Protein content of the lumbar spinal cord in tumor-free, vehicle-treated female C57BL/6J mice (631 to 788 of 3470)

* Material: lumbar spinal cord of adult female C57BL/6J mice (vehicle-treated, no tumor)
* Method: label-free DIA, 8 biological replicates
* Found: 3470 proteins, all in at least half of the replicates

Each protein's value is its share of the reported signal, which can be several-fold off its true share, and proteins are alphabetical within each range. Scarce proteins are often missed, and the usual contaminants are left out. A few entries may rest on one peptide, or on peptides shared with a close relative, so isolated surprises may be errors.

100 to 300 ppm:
{"gene": "Acot1", "accession": "O55137", "protein name": "Acyl-coenzyme A thioesterase 1"}
{"gene": "Acsf2", "accession": "Q8VCW8", "protein name": "Medium-chain acyl-CoA ligase ACSF2, mitochondrial"}
{"gene": "Acta2", "accession": "P62737", "protein name": "Actin, aortic smooth muscle"}
{"gene": "Actr1b", "accession": "Q8R5C5", "protein name": "Beta-centractin"}
{"gene": "Actr2", "accession": "P61161", "protein name": "Actin-related protein 2"}
{"gene": "Adissp", "accession": "Q9D1K7", "protein name": "Adipose-secreted signaling protein"}
{"gene": "Ahcyl2", "accession": "Q68FL4", "protein name": "Putative adenosylhomocysteinase 3"}
{"gene": "Aldh7a1", "accession": "Q9DBF1", "protein name": "Alpha-aminoadipic semialdehyde dehydrogenase"}
{"gene": "Ampd2", "accession": "Q9DBT5", "protein name": "AMP deaminase 2"}
{"gene": "Apoa2", "accession": "P09813", "protein name": "Apolipoprotein A-II"}
{"gene": "Apod", "accession": "P51910", "protein name": "Apolipoprotein D"}
{"gene": "Apoe", "accession": "P08226", "protein name": "Apolipoprotein E"}
{"gene": "Arpc5l", "accession": "Q9D898", "protein name": "Actin-related protein 2/3 complex subunit 5-like protein"}
{"gene": "Ass1", "accession": "P16460", "protein name": "Argininosuccinate synthase"}
{"gene": "Atp2a2", "accession": "O55143", "protein name": "Sarcoplasmic/endoplasmic reticulum calcium ATPase 2"}
{"gene": "Atp2b1", "accession": "G5E829", "protein name": "Plasma membrane calcium-transporting ATPase 1"}
{"gene": "Atp2b2", "accession": "Q9R0K7", "protein name": "Plasma membrane calcium-transporting ATPase 2"}
{"gene": "Atp5if1", "accession": "O35143", "protein name": "ATPase inhibitor, mitochondrial"}
{"gene": "Atp5mf", "accession": "P56135", "protein name": "ATP synthase F(0) complex subunit f, mitochondrial"}
{"gene": "Atp6v1g2", "accession": "Q9WTT4", "protein name": "V-type proton ATPase subunit G 2"}
{"gene": "Bpnt1", "accession": "Q9Z0S1", "protein name": "3'(2'),5'-bisphosphate nucleotidase 1"}
{"gene": "Cadm4", "accession": "Q8R464", "protein name": "Cell adhesion molecule 4"}
{"gene": "Carhsp1", "accession": "Q9CR86", "protein name": "Calcium-regulated heat stable protein 1"}
{"gene": "Cdc37", "accession": "Q61081", "protein name": "Hsp90 co-chaperone Cdc37"}
{"gene": "Cdc42", "accession": "P60766", "protein name": "Cell division control protein 42 homolog"}
{"gene": "Coro1c", "accession": "Q9WUM4", "protein name": "Coronin-1C"}
{"gene": "Cox4i1", "accession": "P19783", "protein name": "Cytochrome c oxidase subunit 4 isoform 1, mitochondrial"}
{"gene": "Cox6a1", "accession": "P43024", "protein name": "Cytochrome c oxidase subunit 6A1, mitochondrial"}
{"gene": "Cplx1", "accession": "P63040", "protein name": "Complexin-1"}
{"gene": "Cplx2", "accession": "P84086", "protein name": "Complexin-2"}
{"gene": "Ctbp1", "accession": "O88712", "protein name": "C-terminal-binding protein 1"}
{"gene": "Cyfip2", "accession": "Q5SQX6", "protein name": "Cytoplasmic FMR1-interacting protein 2"}
{"gene": "Dars1", "accession": "Q922B2", "protein name": "Aspartate--tRNA ligase, cytoplasmic"}
{"gene": "Dctn1", "accession": "O08788", "protein name": "Dynactin subunit 1"}
{"gene": "Ddah2", "accession": "Q99LD8", "protein name": "Putative hydrolase DDAH2"}
{"gene": "Ddx39b", "accession": "Q9Z1N5", "protein name": "Spliceosome RNA helicase Ddx39b"}
{"gene": "Decr1", "accession": "Q9CQ62", "protein name": "2,4-dienoyl-CoA reductase [(3E)-enoyl-CoA-producing], mitochondrial"}
{"gene": "Dnaja2", "accession": "Q9QYJ0", "protein name": "DnaJ homolog subfamily A member 2"}
{"gene": "Dnm3", "accession": "Q8BZ98", "protein name": "Dynamin-3"}
{"gene": "Dtd1", "accession": "Q9DD18", "protein name": "D-aminoacyl-tRNA deacylase 1"}
{"gene": "Dync1i1", "accession": "O88485", "protein name": "Cytoplasmic dynein 1 intermediate chain 1"}
{"gene": "Echdc1", "accession": "Q9D9V3", "protein name": "Ethylmalonyl-CoA decarboxylase"}
{"gene": "Eml2", "accession": "Q7TNG5", "protein name": "Echinoderm microtubule-associated protein-like 2"}
{"gene": "Enpp6", "accession": "Q8BGN3", "protein name": "Glycerophosphocholine cholinephosphodiesterase ENPP6"}
{"gene": "Epb41l1", "accession": "Q9Z2H5", "protein name": "Band 4.1-like protein 1"}
{"gene": "Erp44", "accession": "Q9D1Q6", "protein name": "Endoplasmic reticulum resident protein 44"}
{"gene": "Fabp7", "accession": "P51880", "protein name": "Fatty acid-binding protein, brain"}
{"gene": "Fgf1", "accession": "P61148", "protein name": "Fibroblast growth factor 1"}
{"gene": "Fhl1", "accession": "P97447", "protein name": "Four and a half LIM domains protein 1"}
{"gene": "Gad1", "accession": "P48318", "protein name": "Glutamate decarboxylase 1"}
{"gene": "Gad2", "accession": "P48320", "protein name": "Glutamate decarboxylase 2"}
{"gene": "Gap43", "accession": "P06837", "protein name": "Neuromodulin"}
{"gene": "Gclm", "accession": "O09172", "protein name": "Glutamate--cysteine ligase regulatory subunit"}
{"gene": "Get3", "accession": "O54984", "protein name": "ATPase GET3"}
{"gene": "Ggct", "accession": "Q9D7X8", "protein name": "Gamma-glutamylcyclotransferase"}
{"gene": "Gls", "accession": "D3Z7P3", "protein name": "Glutaminase kidney isoform, mitochondrial"}
{"gene": "Gmpr", "accession": "Q9DCZ1", "protein name": "GMP reductase 1"}
{"gene": "Gna11", "accession": "P21278", "protein name": "Guanine nucleotide-binding protein subunit alpha-11"}
{"gene": "Gpd1l", "accession": "Q3ULJ0", "protein name": "Glycerol-3-phosphate dehydrogenase 1-like protein"}
{"gene": "Gphn", "accession": "Q8BUV3", "protein name": "Gephyrin"}
{"gene": "H1-5", "accession": "P43276", "protein name": "Histone H1.5"}
{"gene": "Hadh", "accession": "Q61425", "protein name": "Hydroxyacyl-coenzyme A dehydrogenase, mitochondrial"}
{"gene": "Hibadh", "accession": "Q99L13", "protein name": "3-hydroxyisobutyrate dehydrogenase, mitochondrial"}
{"gene": "Hnrnpab", "accession": "Q99020", "protein name": "Heterogeneous nuclear ribonucleoprotein A/B"}
{"gene": "Hnrnpl", "accession": "Q8R081", "protein name": "Heterogeneous nuclear ribonucleoprotein L"}
{"gene": "Hpx", "accession": "Q91X72", "protein name": "Hemopexin"}
{"gene": "Idh2", "accession": "P54071", "protein name": "Isocitrate dehydrogenase [NADP], mitochondrial"}
{"gene": "Itpa", "accession": "Q9D892", "protein name": "Inosine triphosphate pyrophosphatase"}
{"gene": "Kif21a", "accession": "Q9QXL2", "protein name": "Kinesin-like protein KIF21A"}
{"gene": "Lancl1", "accession": "O89112", "protein name": "Glutathione S-transferase LANCL1"}
{"gene": "Lasp1", "accession": "Q61792", "protein name": "LIM and SH3 domain protein 1"}
{"gene": "Lypla2", "accession": "Q9WTL7", "protein name": "Acyl-protein thioesterase 2"}
{"gene": "Map2k1", "accession": "P31938", "protein name": "Dual specificity mitogen-activated protein kinase kinase 1"}
{"gene": "Map2k4", "accession": "P47809", "protein name": "Dual specificity mitogen-activated protein kinase kinase 4"}
{"gene": "Mat2a", "accession": "Q3THS6", "protein name": "S-adenosylmethionine synthase isoform type-2"}
{"gene": "Matr3", "accession": "Q8K310", "protein name": "Matrin-3"}
{"gene": "Mt2", "accession": "P02798", "protein name": "Metallothionein-2"}
{"gene": "Mthfd1", "accession": "Q922D8", "protein name": "C-1-tetrahydrofolate synthase, cytoplasmic"}
{"gene": "Myo5a", "accession": "Q99104", "protein name": "Unconventional myosin-Va"}
{"gene": "Nap1l4", "accession": "Q78ZA7", "protein name": "Nucleosome assembly protein 1-like 4"}
{"gene": "Ndrg3", "accession": "Q9QYF9", "protein name": "Protein NDRG3"}
{"gene": "Ndrg4", "accession": "Q8BTG7", "protein name": "Protein NDRG4"}
{"gene": "Ndufa12", "accession": "Q7TMF3", "protein name": "NADH dehydrogenase [ubiquinone] 1 alpha subcomplex subunit 12"}
{"gene": "Ndufa5", "accession": "Q9CPP6", "protein name": "NADH dehydrogenase [ubiquinone] 1 alpha subcomplex subunit 5"}
{"gene": "Ndufa6", "accession": "Q9CQZ5", "protein name": "NADH dehydrogenase [ubiquinone] 1 alpha subcomplex subunit 6"}
{"gene": "Ndufa7", "accession": "Q9Z1P6", "protein name": "NADH dehydrogenase [ubiquinone] 1 alpha subcomplex subunit 7"}
{"gene": "Ndufa8", "accession": "Q9DCJ5", "protein name": "NADH dehydrogenase [ubiquinone] 1 alpha subcomplex subunit 8"}
{"gene": "Ndufs4", "accession": "Q9CXZ1", "protein name": "NADH dehydrogenase [ubiquinone] iron-sulfur protein 4, mitochondrial"}
{"gene": "Ndufs7", "accession": "Q9DC70", "protein name": "NADH dehydrogenase [ubiquinone] iron-sulfur protein 7, mitochondrial"}
{"gene": "Nexn", "accession": "Q7TPW1", "protein name": "Nexilin"}
{"gene": "Nt5c", "accession": "Q9JM14", "protein name": "5'(3')-deoxyribonucleotidase, cytosolic type"}
{"gene": "Pafah1b3", "accession": "Q61205", "protein name": "Platelet-activating factor acetylhydrolase IB subunit alpha1"}
{"gene": "Pcyt2", "accession": "Q922E4", "protein name": "Ethanolamine-phosphate cytidylyltransferase"}
{"gene": "Pde1b", "accession": "Q01065", "protein name": "Dual specificity calcium/calmodulin-dependent 3',5'-cyclic nucleotide phosphodiesterase 1B"}
{"gene": "Pdia6", "accession": "Q922R8", "protein name": "Protein disulfide-isomerase A6"}
{"gene": "Pgm2l1", "accession": "Q8CAA7", "protein name": "Glucose 1,6-bisphosphate synthase"}
{"gene": "Phf24", "accession": "Q80TL4", "protein name": "PHD finger protein 24"}
{"gene": "Phpt1", "accession": "Q9DAK9", "protein name": "14 kDa phosphohistidine phosphatase"}
{"gene": "Plpbp", "accession": "Q9Z2Y8", "protein name": "Pyridoxal phosphate homeostasis protein"}
{"gene": "Pnp", "accession": "P23492", "protein name": "Purine nucleoside phosphorylase"}
{"gene": "Polr2b", "accession": "Q8CFI7", "protein name": "DNA-directed RNA polymerase II subunit RPB2"}
{"gene": "Ppme1", "accession": "Q8BVQ5", "protein name": "Protein phosphatase methylesterase 1"}
{"gene": "Ppp2ca", "accession": "P63330", "protein name": "Serine/threonine-protein phosphatase 2A catalytic subunit alpha isoform"}
{"gene": "Ppp5c", "accession": "Q60676", "protein name": "Serine/threonine-protein phosphatase 5"}
{"gene": "Prkaca", "accession": "P05132", "protein name": "cAMP-dependent protein kinase catalytic subunit alpha"}
{"gene": "Prkar2b", "accession": "P31324", "protein name": "cAMP-dependent protein kinase type II-beta regulatory subunit"}
{"gene": "Prx", "accession": "O55103", "protein name": "Periaxin"}
{"gene": "Ptpn11", "accession": "P35235", "protein name": "Tyrosine-protein phosphatase non-receptor type 11"}
{"gene": "Rab5a", "accession": "Q9CQD1", "protein name": "Ras-related protein Rab-5A"}
{"gene": "Rab7a", "accession": "P51150", "protein name": "Ras-related protein Rab-7a"}
{"gene": "Rad23b", "accession": "P54728", "protein name": "UV excision repair protein RAD23 homolog B"}
{"gene": "Rap1a", "accession": "P62835", "protein name": "Ras-related protein Rap-1A"}
{"gene": "Rbx1", "accession": "P62878", "protein name": "E3 ubiquitin-protein ligase RBX1"}
{"gene": "Rcn2", "accession": "Q8BP92", "protein name": "Reticulocalbin-2"}
{"gene": "Rhob", "accession": "P62746", "protein name": "Rho-related GTP-binding protein RhoB"}
{"gene": "Rnh1", "accession": "Q91VI7", "protein name": "Ribonuclease inhibitor"}
{"gene": "Rpl10a", "accession": "P53026", "protein name": "Large ribosomal subunit protein uL1"}
{"gene": "Rpl12", "accession": "P35979", "protein name": "Large ribosomal subunit protein uL11"}
{"gene": "Rpl13a", "accession": "P19253", "protein name": "Large ribosomal subunit protein uL13"}
{"gene": "Rpl23a", "accession": "P62751", "protein name": "Large ribosomal subunit protein uL23"}
{"gene": "Rpl7", "accession": "P14148", "protein name": "Large ribosomal subunit protein uL30"}
{"gene": "Rps14", "accession": "P62264", "protein name": "Small ribosomal subunit protein uS11"}
{"gene": "Rps16", "accession": "P14131", "protein name": "Small ribosomal subunit protein uS9"}
{"gene": "Rps2", "accession": "P25444", "protein name": "Small ribosomal subunit protein uS5"}
{"gene": "Rps25", "accession": "P62852", "protein name": "Small ribosomal subunit protein eS25"}
{"gene": "Rps26", "accession": "P62855", "protein name": "Small ribosomal subunit protein eS26"}
{"gene": "Rps27", "accession": "Q6ZWU9", "protein name": "Small ribosomal subunit protein eS27"}
{"gene": "Rps3a", "accession": "P97351", "protein name": "Small ribosomal subunit protein eS1"}
{"gene": "Rps7", "accession": "P62082", "protein name": "Small ribosomal subunit protein eS7"}
{"gene": "S100a13", "accession": "P97352", "protein name": "Protein S100-A13"}
{"gene": "Scamp1", "accession": "Q8K021", "protein name": "Secretory carrier-associated membrane protein 1"}
{"gene": "Septin11", "accession": "Q8C1B7", "protein name": "Septin-11"}
{"gene": "Septin3", "accession": "Q9Z1S5", "protein name": "Neuronal-specific septin-3"}
{"gene": "Septin4", "accession": "P28661", "protein name": "Septin-4"}
{"gene": "Septin5", "accession": "Q9Z2Q6", "protein name": "Septin-5"}
{"gene": "Septin6", "accession": "Q9R1T4", "protein name": "Septin-6"}
{"gene": "Serpina1a", "accession": "P07758", "protein name": "Alpha-1-antitrypsin 1-1"}
{"gene": "Sfpq", "accession": "Q8VIJ6", "protein name": "Splicing factor, proline- and glutamine-rich"}
{"gene": "Sgta", "accession": "Q8BJU0", "protein name": "Small glutamine-rich tetratricopeptide repeat-containing protein alpha"}
{"gene": "Sh3bgrl2", "accession": "Q8BG73", "protein name": "SH3 domain-binding glutamic acid-rich-like protein 2"}
{"gene": "Slc17a6", "accession": "Q8BLE7", "protein name": "Vesicular glutamate transporter 2"}
{"gene": "Snx2", "accession": "Q9CWK8", "protein name": "Sorting nexin-2"}
{"gene": "Sugt1", "accession": "Q9CX34", "protein name": "Protein SGT1 homolog"}
{"gene": "Sult4a1", "accession": "P63046", "protein name": "Sulfotransferase 4A1"}
{"gene": "Tagln", "accession": "P37804", "protein name": "Transgelin"}
{"gene": "Tardbp", "accession": "Q921F2", "protein name": "TAR DNA-binding protein 43"}
{"gene": "Tmod2", "accession": "Q9JKK7", "protein name": "Tropomodulin-2"}
{"gene": "Tsc22d1", "accession": "P62500", "protein name": "TSC22 domain family protein 1"}
{"gene": "Tsc22d3", "accession": "Q9Z2S7", "protein name": "TSC22 domain family protein 3"}
{"gene": "Tsn", "accession": "Q62348", "protein name": "Translin"}
{"gene": "Ubqln1", "accession": "Q8R317", "protein name": "Ubiquilin-1"}
{"gene": "Uchl3", "accession": "Q9JKB1", "protein name": "Ubiquitin carboxyl-terminal hydrolase isozyme L3"}
{"gene": "Uqcr11", "accession": "Q9CPX8", "protein name": "Cytochrome b-c1 complex subunit 10"}
{"gene": "Uqcrb", "accession": "Q9D855", "protein name": "Cytochrome b-c1 complex subunit 7"}
{"gene": "Usp14", "accession": "Q9JMA1", "protein name": "Ubiquitin carboxyl-terminal hydrolase 14"}
{"gene": "Vcl", "accession": "Q64727", "protein name": "Vinculin"}
{"gene": "Vta1", "accession": "Q9CR26", "protein name": "Vacuolar protein sorting-associated protein VTA1 homolog"}
{"gene": "Vwa5a", "accession": "Q99KC8", "protein name": "von Willebrand factor A domain-containing protein 5A"}